# P56571, ES1 protein homolog, mitochondrial in Rattus norvegicus

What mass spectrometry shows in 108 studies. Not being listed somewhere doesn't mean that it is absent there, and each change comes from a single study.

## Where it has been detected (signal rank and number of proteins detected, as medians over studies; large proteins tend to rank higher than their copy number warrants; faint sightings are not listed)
• kidney tubules; rank 100 of 5900 (1 study)
• heart left ventricle; rank 89 of 3000 (6 studies, 29 to 150)
• glomerulus; rank 140 of 6200 (1 study)
• right ventricle; rank 65 of 1000 (1 study)
• heart; rank 110 of 2100 (14 studies, middle half 74 to 140)
• nucleus accumbens; rank 260 of 5900 (2 studies, 260 to 270)
• muscle; rank 140 of 1400 (1 study)
• medial prefrontal cortex; rank 260 of 4500 (1 study)
• kidney; rank 260 of 4000 (6 studies, 190 to 390)
• lateral septum; rank 280 of 3800 (1 study)
• medial amygdala; rank 330 of 4500 (1 study)
• tibialis anterior muscle; rank 130 of 640 (1 study)
• skeletal muscle; rank 270 of 2600 (2 studies, 170 to 370)
• neocortex; rank 320 of 3300 (1 study)
• brain; rank 330 of 3200 (9 studies, middle half 310 to 400)
• heart ventricle; rank 270 of 2100 (1 study)
• spinal cord; rank 470 of 6200 (3 studies, 320 to 890)
• cortical neurons; rank 380 of 3300 (2 studies)
• oligodendrocyte precursor cells; rank 390 of 3400 (1 study)
• spinal dorsal horn; rank 300 of 1700 (1 study)
• visual cortex; rank 320 of 1900 (1 study)
• hippocampus; rank 470 of 4000 (9 studies, middle half 260 to 550)
• liver; rank 390 of 2700 (12 studies, middle half 340 to 460)
• gastrocnemius muscle; rank 170 of 400 (1 study)
• cerebral cortex; rank 560 of 3900 (1 study)
• primary hepatocytes; rank 430 of 2200 (1 study)
• INS-1 cells; rank 660 of 5000 (1 study)
• cardiomyocytes; rank 520 of 3000 (3 studies, 210 to 830)
• retina; rank 260 of 690 (1 study)
• lung; rank 700 of 5100 (3 studies, 680 to 780)
• plantaris muscle; rank 340 of 1100 (1 study)
• cardiomyocyte-neuron co-culture; rank 530 of 2500 (1 study)
• bone marrow mesenchymal stromal cells; rank 920 of 7300 (1 study)
• neurointermediate lobe of pituitary; rank 900 of 7000 (1 study)
• NR8383 cells; rank 860 of 6000 (1 study)
• spleen; rank 570 of 2600 (1 study)
• thymus; rank 710 of 3800 (1 study)
• cultured neuronal cells; rank 920 of 6300 (1 study)
• colon; rank 500 of 1800 (1 study)
• frontal cortex; rank 960 of 5800 (2 studies, 760 to 1200)
• INS-1 832/13 cells; rank 730 of 3200 (1 study)
• ovary; rank 660 of 2400 (1 study)
• testis; rank 830 of 3000 (4 studies, 650 to 940)
• biotube graft; rank 620 of 1600 (1 study)
• liver microtissues; rank 510 of 880 (1 study)
• ependymal cells; rank 630 of 1100 (1 study)
• C6 cells; rank 520 of 770 (1 study)
• INS-1E cells; rank 950 of 2500 (1 study)
• prostate; rank 1200 of 3900 (1 study)
• trigeminal ganglion; rank 1400 of 4800 (1 study)
• PC12 cells; rank 1300 of 3900 (1 study)
• Sertoli cells; rank 1400 of 4400 (1 study)
• spermatocytes; rank 1500 of 4300 (1 study)
• spermatids; rank 1500 of 4200 (1 study)
• submandibular gland; rank 1600 of 4700 (1 study)
• astrocytes; rank 1100 of 2200 (2 studies, 450 to 1700)
• cardiac fibroblasts; rank 1400 of 2800 (1 study)
• primitive heart tube; rank 2700 of 7100 (1 study)
• RCS cells; rank 2100 of 3400 (1 study)
• heart primordium; rank 3800 of 7200 (1 study)

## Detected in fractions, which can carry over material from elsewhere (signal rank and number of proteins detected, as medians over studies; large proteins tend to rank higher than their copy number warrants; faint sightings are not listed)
• right ventricle, mitochondria; rank 220 of 2500 (1 study)
• heart, mitochondria; rank 150 of 790 (1 study)
• frontal cortex, synaptosomes; rank 460 of 6700 (1 study)
• striatum, membranes; rank 280 of 2400 (1 study)
• prefrontal cortex, cytosol; rank 230 of 1200 (2 studies)
• hippocampus, synaptoneurosomes; rank 450 of 3800 (1 study)
• cardiomyocytes, membranes and myofilaments; rank 280 of 1500 (1 study)
• kidney, mitochondria; rank 230 of 810 (1 study)
• prefrontal cortex, synaptosomes; rank 410 of 1800 (1 study)
• cultured neurons, membranes; rank 570 of 2300 (1 study)

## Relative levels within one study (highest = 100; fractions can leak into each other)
• heart 100, skeletal muscle 29, kidney 16, liver 15, down to testis 3
• kidney 100, skeletal muscle 82, lung 31, testis 25
• kidney 100, liver 78, brain 73, testis 28

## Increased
• 3 days of differentiation vs undifferentiated myoblasts — membrane-enriched fraction of rat L6 myoblast cell line differentiated into myotubes — 1.8-fold (n=3)
• 7-day myotubes vs undifferentiated myoblasts — membrane-enriched fraction of rat L6 myoblast cell line differentiated into myotubes — 3-fold (n=3)
• ATG5 knockout vs wild type — rat PC12 cells (total cell lysate) — quantified only in ATG5 KO (n=3)

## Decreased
• VAMP7 knockout vs wild type — secreted proteins in the culture medium of rat PC12 cells — 5.6-fold (n=3)

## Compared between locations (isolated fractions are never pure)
• synaptic vesicle fraction vs synaptosome fraction — Rattus norvegicus brain — 45-fold lower (n=3)
• cardiac fibroblasts vs cardiomyocytes — Rattus norvegicus — 5.8-fold lower (n=3)
• defect callus with scaffold vs contralateral bone, diabetic rats, 21 days — femoral bone tissue of rats — 1.4-fold higher (n=4)
• kidney vs lung — Rattus norvegicus — 5-fold higher (n=8, technical repeats)
• lung vs kidney — Rattus norvegicus — 3.4-fold lower (n=4)
• skeletal muscle vs liver, both fresh frozen — Rattus norvegicus — 5.2-fold higher (n=4)
• skeletal muscle vs heart — Rattus norvegicus — 2.9-fold lower (n=8, technical repeats)
• testis vs liver, both fresh frozen — Rattus norvegicus — 2.1-fold lower (n=4)
• testis vs kidney — Rattus norvegicus — 3.8-fold lower (n=4)
• testis vs liver — Rattus norvegicus — 2.6-fold lower (n=3)